Akr1b1 (Aldo-keto reductase family 1 member B1), Rattus norvegicus

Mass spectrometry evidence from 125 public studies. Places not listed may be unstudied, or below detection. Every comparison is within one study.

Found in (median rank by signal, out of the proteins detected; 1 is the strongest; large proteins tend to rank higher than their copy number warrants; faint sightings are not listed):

Sertoli cells	no. 34 of 4400 (1 study)
PC12 cells	no. 31 of 3600 (3 studies, 3 to 36)
testis	no. 50 of 3000 (4 studies, 31 to 120)
cultured neuronal cells	no. 76 of 6300 (1 study)
ovary	no. 50 of 2400 (1 study)
trigeminal ganglion	no. 74 of 4800 (1 study)
spermatocytes	no. 71 of 4300 (1 study)
right atrium	no. 120 of 5700 (1 study)
left ventricle	no. 130 of 5400 (1 study)
cochlea	no. 81 of 2000 (1 study)
left atrium	no. 140 of 5600 (1 study)
spermatids	no. 140 of 4200 (1 study)
thymus	no. 140 of 3800 (1 study)
right ventricle	no. 120 of 3200 (2 studies, 100 to 150)
oligodendrocyte precursor cells	no. 140 of 3400 (1 study)
glomerulus	no. 180 of 6200 (1 study)
heart left ventricle	no. 140 of 3000 (6 studies, 110 to 190)
neurointermediate lobe of pituitary	no. 230 of 7400 (2 studies, 220 to 240)
cerebellar white matter	no. 220 of 4900 (1 study)
skeletal muscle	no. 160 of 2600 (2 studies, 140 to 190)
INS-1E cells	no. 270 of 6300 (2 studies, 260 to 280)
cardiomyocytes	no. 200 of 3500 (4 studies, 150 to 310)
primitive heart tube	no. 300 of 7100 (1 study)
lung	no. 260 of 5100 (3 studies, 240 to 300)
heart	no. 170 of 2100 (14 studies, middle half 150 to 200)
muscle	no. 140 of 1400 (1 study)
lateral septum	no. 240 of 3800 (1 study)
heart ventricle	no. 180 of 2100 (1 study)
retina	no. 88 of 520 (2 studies, 61 to 120)
frontal cortex	no. 300 of 5800 (2 studies, 250 to 340)
nucleus accumbens	no. 310 of 5900 (2 studies, 250 to 360)
medial prefrontal cortex	no. 280 of 4500 (1 study)
plantaris muscle	no. 140 of 1100 (1 study)
spinal cord	no. 320 of 5500 (4 studies, 270 to 550)
cardiac fibroblasts	no. 230 of 2800 (1 study)
spleen	no. 220 of 2600 (1 study)
gastrocnemius muscle	no. 89 of 400 (1 study)
cerebrospinal fluid	no. 140 of 990 (1 study)
C6 cells	no. 150 of 1100 (2 studies, 120 to 180)
astrocytes	no. 230 of 2200 (2 studies, 200 to 270)
medial amygdala	no. 360 of 4500 (1 study)
cerebellum molecular layer	no. 390 of 5100 (1 study)
heart primordium	no. 460 of 7200 (1 study)
NR8383 cells	no. 350 of 3700 (2 studies, 55 to 640)
tibialis anterior muscle	no. 150 of 640 (1 study)
colon	no. 260 of 1800 (1 study)
kidney tubules	no. 490 of 5900 (1 study)
INS-1 832/13 cells	no. 370 of 3200 (1 study)
cardiomyocyte-neuron co-culture	no. 330 of 2500 (1 study)
neocortex	no. 390 of 3300 (1 study)
ependymal cells	no. 230 of 1100 (1 study)
cerebral cortex	no. 450 of 3900 (1 study)
visual cortex	no. 310 of 1900 (1 study)
bone marrow mesenchymal stromal cells	no. 650 of 7300 (1 study)
brain	no. 440 of 3200 (9 studies, middle half 310 to 480)
hippocampus	no. 510 of 4200 (10 studies, middle half 390 to 540)
cortical neurons	no. 460 of 3300 (2 studies, 290 to 620)
bronchoalveolar lavage fluid	no. 180 of 470 (1 study)
spinal dorsal horn	no. 400 of 1700 (1 study)
INS-1 cells	no. 710 of 5000 (1 study)
atrial cardiomyocytes	no. 670 of 4400 (1 study)
intestinal fluid	no. 230 of 480 (1 study)
RCS cells	no. 680 of 3400 (1 study)
skin	no. 340 of 780 (1 study)
kidney	no. 780 of 4000 (6 studies, 310 to 1300)
periodontal ligament	no. 320 of 600 (1 study)
submandibular gland	no. 1000 of 4700 (1 study)
NR8383 macrophages	no. 570 of 1300 (1 study)
prostate	no. 1200 of 3900 (1 study)
liver	no. 1200 of 3300 (12 studies, middle half 1100 to 1300)
R28 cells	no. 1500 of 4200 (1 study)
urine	no. 1100 of 1900 (1 study)

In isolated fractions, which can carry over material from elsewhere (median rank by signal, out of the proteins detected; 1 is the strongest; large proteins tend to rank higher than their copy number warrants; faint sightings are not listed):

INS-1E cells, cytoplasm	no. 93 of 6800 (1 study)
cultured neuronal cells, culture medium	no. 89 of 2900 (1 study)
PC12 cells, culture medium	no. 85 of 1600 (2 studies, 84 to 86)
C6 cells, culture medium	no. 58 of 630 (1 study)
frontal cortex, synaptosomes	no. 400 of 6700 (1 study)
NR8383 cells, culture medium	no. 110 of 450 (1 study)
prefrontal cortex, synaptosol	no. 170 of 850 (1 study)
neonatal ventricular myocytes, culture medium	no. 160 of 620 (1 study)
juxtamedullary renal cortex, depleted of abundant proteins	no. 240 of 1500 (1 study)
outer renal cortex, depleted of abundant proteins	no. 270 of 1500 (1 study)
prefrontal cortex, cytosol	no. 250 of 1200 (2 studies, 240 to 250)
right ventricle, mitochondria	no. 380 of 2500 (1 study)
cultured neurons, membranes	no. 410 of 2300 (1 study)
striatum, membranes	no. 550 of 2400 (1 study)
hippocampus, synaptoneurosomes	no. 1100 of 3800 (1 study)

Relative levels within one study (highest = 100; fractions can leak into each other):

testis 100, heart 77, skeletal muscle 70, spleen 26, down to liver 3
testis 100, skeletal muscle 46, lung 25, kidney 10
testis 100, brain 21, kidney 11, liver 5
angiotumoroids 100, microvascular fragment spheroids 14, tumor cell spheroids 9
fractions of INS-1E cells: cytoplasm 100, whole 26, nucleus 1, membranes 1

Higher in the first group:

angiotumoroid (tumor cells plus microvascular fragments) vs tumor cell spheroid, in angiotumoroids of primary rat breast tumor cells co-cultured with adipose-derived microvascular fragments in low-attachment culture vs spheroids of primary rat breast tumor cells grown in low-attachment culture: 7.9x (n=4)
angiotumoroid (tumor cells plus microvascular fragments) vs microvascular fragment spheroid, in angiotumoroids of primary rat breast tumor cells co-cultured with adipose-derived microvascular fragments in low-attachment culture vs spheroids of rat adipose-derived microvascular fragments grown in low-attachment culture: 6.2x (n=4)
3 days of differentiation vs undifferentiated myoblasts, in membrane-enriched fraction of rat L6 myoblast cell line differentiated into myotubes: 1.7x (n=3)
7-day myotubes vs undifferentiated myoblasts, in membrane-enriched fraction of rat L6 myoblast cell line differentiated into myotubes: 2.5x (n=3)
Torin1 vs untreated, Tex264 knockout, in rat RCS chondrosarcoma cells: 1.5x (n=4)

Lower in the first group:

bile acid diet (1% w/w, 10 days) vs control diet, in colonic epithelial cells isolated from male Wistar Munich rats: 1.6x (n=5)
ZSF1 obese HFpEF vs WKY control, in liver of rats: 1.7x (n=5)
Tbx18 transduction vs GFP transduction, in neonatal rat ventricular myocytes in culture: 1.5x (n=5)

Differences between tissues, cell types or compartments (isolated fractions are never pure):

brain vs liver, in Rattus norvegicus: 3.9x higher (n=3)
cytoplasm vs total lysate, in Rattus norvegicus INS-1E cells: 2.6x higher (n=3)
membrane fraction vs total lysate, in Rattus norvegicus INS-1E cells: 68x lower (n=3)
nucleus vs total lysate, in Rattus norvegicus INS-1E cells: 47x lower (n=3)
kidney vs liver, in Rattus norvegicus: 2x higher (n=3)
tubules vs glomeruli, after ex vivo perifusion, in Rattus norvegicus: 2.6x lower (n=3)
left atrium vs left ventricle, in heart tissue of rats: 1.7x lower (n=3)
liver vs brain, in Rattus norvegicus: 7x lower (n=8, technical repeats)
lung vs kidney, in Rattus norvegicus: 2.4x higher (n=4)
skeletal muscle vs liver, both fresh frozen, in Rattus norvegicus: 22x higher (n=4)
leg muscle vs kidney, in Rattus norvegicus: 5.2x higher (n=4)
testis vs liver, both fresh frozen, in Rattus norvegicus: 33x higher (n=4)
testis vs kidney, in Rattus norvegicus: 11x higher (n=4)
testis vs liver, in Rattus norvegicus: 14x higher (n=3)

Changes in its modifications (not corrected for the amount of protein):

S3 phosphorylation (P07943): hyperosmotic stress vs untreated, in differentiated rat L6 myotubes: 1.7x higher (n=3)